## Rattus norvegicus Ppia Peptidyl-prolyl cis-trans isomerase A [P10111]

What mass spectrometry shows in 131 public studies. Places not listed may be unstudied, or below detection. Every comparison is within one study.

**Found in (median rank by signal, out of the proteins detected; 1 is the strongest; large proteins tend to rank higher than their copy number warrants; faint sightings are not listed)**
- cerebral cortex — rank 7 of 3900 (1 study)
- thymus — rank 8 of 3800 (1 study)
- heart primordium — rank 13 of 7200 (1 study)
- primitive heart tube — rank 15 of 7100 (1 study)
- frontal cortex — rank 14 of 5800 (2 studies, 9 to 20)
- lateral septum — rank 13 of 3800 (1 study)
- cultured neuronal cells — rank 19 of 6300 (1 study)
- ovary — rank 13 of 2400 (1 study)
- spleen — rank 14 of 2600 (1 study)
- spinal cord — rank 21 of 5500 (4 studies, 14 to 83)
- trigeminal ganglion — rank 20 of 4800 (1 study)
- NR8383 cells — rank 18 of 3700 (2 studies, 17 to 19)
- INS-1 cells — rank 22 of 5000 (1 study)
- PC12 cells — rank 20 of 3600 (3 studies, 8 to 22)
- cardiomyocytes — rank 20 of 3500 (4 studies, 7 to 64)
- INS-1 832/13 cells — rank 20 of 3200 (1 study)
- cardiac fibroblasts — rank 19 of 2800 (1 study)
- astrocytes — rank 18 of 2200 (2 studies, 17 to 18)
- cortical neurons — rank 22 of 3300 (2 studies, 2 to 42)
- testis — rank 21 of 3000 (4 studies, 16 to 26)
- INS-1E cells — rank 30 of 6300 (2 studies, 19 to 42)
- lung — rank 29 of 5100 (3 studies, 10 to 33)
- bone marrow mesenchymal stromal cells — rank 35 of 7300 (1 study)
- submandibular gland — rank 32 of 4700 (1 study)
- medial amygdala — rank 33 of 4500 (1 study)
- NR8383 macrophages — rank 18 of 1300 (1 study)
- kidney — rank 32 of 4000 (6 studies, 31 to 46)
- brain — rank 29 of 3200 (9 studies, middle half 24 to 33)
- C6 cells — rank 18 of 1100 (2 studies, 17 to 18)
- RCS cells — rank 36 of 3400 (1 study)
- colon — rank 27 of 1800 (1 study)
- medial prefrontal cortex — rank 43 of 4500 (1 study)
- prostate — rank 40 of 3900 (1 study)
- nucleus accumbens — rank 54 of 5900 (2 studies, 51 to 56)
- oligodendrocyte precursor cells — rank 46 of 3400 (1 study)
- neocortex — rank 48 of 3300 (1 study)
- primary hepatocytes — rank 41 of 2200 (1 study)
- hippocampus — rank 56 of 3800 (10 studies, middle half 43 to 69)
- glomerulus — rank 75 of 6200 (1 study)
- atrial cardiomyocytes — rank 67 of 4400 (1 study)
- neurointermediate lobe of pituitary — rank 91 of 7400 (2 studies, 63 to 120)
- spermatids — rank 82 of 4200 (1 study)
- kidney tubules — rank 97 of 5900 (1 study)
- ependymal cells — rank 45 of 1100 (1 study)
- spinal dorsal horn — rank 65 of 1700 (1 study)
- spermatocytes — rank 100 of 4300 (1 study)
- liver — rank 89 of 3000 (14 studies, middle half 32 to 140)
- liver microtissues — rank 48 of 880 (1 study)
- visual cortex — rank 74 of 1900 (1 study)
- heart ventricle — rank 80 of 2100 (1 study)
- retina — rank 42 of 520 (2 studies, 40 to 43)
- Sertoli cells — rank 140 of 4400 (1 study)
- skin — rank 63 of 780 (1 study)
- bronchoalveolar lavage fluid — rank 60 of 470 (1 study)
- cochlea — rank 140 of 2000 (1 study)
- skeletal muscle — rank 150 of 2600 (2 studies, 120 to 180)
- heart left ventricle — rank 180 of 3300 (5 studies, 170 to 400)
- R28 cells — rank 230 of 4200 (1 study)
- cerebellum molecular layer — rank 270 of 5100 (1 study)
- urine — rank 170 of 1900 (1 study)
- plantaris muscle — rank 130 of 1100 (1 study)
- cerebellar white matter — rank 280 of 4900 (1 study)
- muscle — rank 180 of 1400 (1 study)
- heart — rank 230 of 2100 (13 studies, middle half 200 to 260)
- cardiomyocyte-neuron co-culture — rank 290 of 2500 (1 study)
- right ventricle — rank 190 of 1000 (1 study)
- periodontal ligament — rank 93 of 190 (1 study)
- gastrocnemius muscle — rank 140 of 400 (1 study)
- cerebrospinal fluid — rank 200 of 730 (2 studies, 120 to 280)
- biotube graft — rank 340 of 1600 (1 study)
- blood — rank 320 of 1400 (1 study)

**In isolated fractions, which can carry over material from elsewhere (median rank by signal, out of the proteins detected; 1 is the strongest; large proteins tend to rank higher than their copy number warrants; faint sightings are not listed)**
- INS-1E cells, cytoplasm — rank 10 of 6800 (1 study)
- cultured neuronal cells, culture medium — rank 10 of 2900 (1 study)
- PC12 cells, culture medium — rank 14 of 1600 (2 studies, 13 to 15)
- NR8383 macrophages, culture medium — rank 9 of 540 (1 study)
- frontal cortex, synaptosomes — rank 33 of 6700 (1 study)
- outer renal cortex, depleted of abundant proteins — rank 21 of 1500 (1 study)
- juxtamedullary renal cortex, depleted of abundant proteins — rank 21 of 1500 (1 study)
- primary hepatocytes, culture medium — rank 18 of 720 (1 study)
- C6 cells, culture medium — rank 21 of 630 (1 study)
- striatum, membranes — rank 52 of 2400 (1 study)
- NR8383 cells, culture medium — rank 26 of 450 (1 study)
- hippocampus, synaptoneurosomes — rank 77 of 3800 (1 study)
- cultured neurons, membranes — rank 63 of 2300 (1 study)
- spleen, extracellular matrix extract — rank 33 of 480 (1 study)
- hippocampus, synaptosomes — rank 71 of 2100 (1 study)
- prefrontal cortex, synaptosol — rank 59 of 850 (1 study)
- prefrontal cortex, non-synaptic mitochondria — rank 66 of 960 (1 study)
- prefrontal cortex, cytosol — rank 78 of 1200 (2 studies, 77 to 78)
- prefrontal cortex, synaptosomes — rank 120 of 1800 (1 study)
- liver, microsomes — rank 270 of 5400 (1 study)
- cardiomyocytes, membranes and myofilaments — rank 200 of 1500 (1 study)
- neonatal ventricular myocytes, culture medium — rank 150 of 620 (1 study)
- INS-1E cells, membranes — rank 640 of 9300 (1 study)
- spermatids, manchette — rank 340 of 1700 (1 study)
- brain, synaptic vesicles — rank 480 of 2300 (2 studies, 290 to 660)
- INS-1E cells, nucleus — rank 1000 of 9300 (1 study)
- L6 myoblasts, membranes — rank 1100 of 6200 (1 study)

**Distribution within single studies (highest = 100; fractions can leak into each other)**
- spleen 100, brain 78, liver 75, kidney 55, down to skeletal muscle 21
- testis 100, kidney 80, lung 60, skeletal muscle 30
- fractions of INS-1E cells: cytoplasm 100, whole 24, membranes 1, nucleus 1

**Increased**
- myocardial infarction vs sham operation, 15 days after operation — heart tissue of rats — 1.7× (n=3)
- 7-day myotubes vs undifferentiated myoblasts — membrane-enriched fraction of rat L6 myoblast cell line differentiated into myotubes — 1.4× (n=3)
- pork protein diet vs casein diet — liver of male Sprague-Dawley rats — 1.8× (n=10)

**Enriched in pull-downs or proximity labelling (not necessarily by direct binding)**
- PDE2A2-mCherry pull-down vs mCherry alone — RFP-Trap pull-downs from neonatal rat ventricular myocytes — quantified only in PDE2A2 bait (n=3)
- PDE3A1-mCherry pull-down vs mCherry alone — RFP-Trap pull-downs from neonatal rat ventricular myocytes — quantified only in PDE3A1 bait (n=3)
- PDE3A2-mCherry pull-down vs mCherry alone — RFP-Trap pull-downs from neonatal rat ventricular myocytes — quantified only in PDE3A2 bait (n=3)

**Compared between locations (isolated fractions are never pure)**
- synaptic vesicle fraction vs synaptosome fraction — Rattus norvegicus brain — 12× lower (n=3)
- cytoplasm vs total lysate — Rattus norvegicus INS-1E cells — 3.1× higher (n=3)
- membrane fraction vs total lysate — Rattus norvegicus INS-1E cells — 27× lower (n=3)
- nucleus vs total lysate — Rattus norvegicus INS-1E cells — 29× lower (n=3)
- skeletal muscle vs liver, both fresh frozen — Rattus norvegicus — 5.2× lower (n=4)
- leg muscle vs kidney — Rattus norvegicus — 2.4× lower (n=4)